dsh (Segment polarity protein dishevelled), Drosophila melanogaster [P51140]

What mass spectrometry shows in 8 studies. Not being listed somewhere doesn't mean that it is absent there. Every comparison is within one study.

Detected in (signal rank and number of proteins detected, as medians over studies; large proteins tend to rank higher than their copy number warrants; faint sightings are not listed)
  S2R+ cells  no. 1700 of 4200 (1 study)
  prepupa  no. 2700 of 6900 (1 study)
  larva  no. 2800 of 5000 (1 study)
  head  no. 3200 of 5800 (2 studies, 3000 to 3400)
  testis  no. 3800 of 5700 (1 study)

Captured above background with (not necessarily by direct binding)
  formaldehyde crosslinked vs non-crosslinked — oligo-dT polyA+ RNA pull-downs from Drosophila S2 cells — 7.1× (n=3)
  MIM-Emerald pull-down vs yw control pull-down — anti-GFP pull-downs from salivary glands of third instar Drosophila melanogaster larvae — quantified only in MIM-Emerald (n=4)
  Cmb:GFP with GFP nanobody-TurboID vs flies without Cmb:GFP — streptavidin pull-downs from testes lysates of Drosophila expressing GFP nanobody-TurboID — 2.1× (n=3)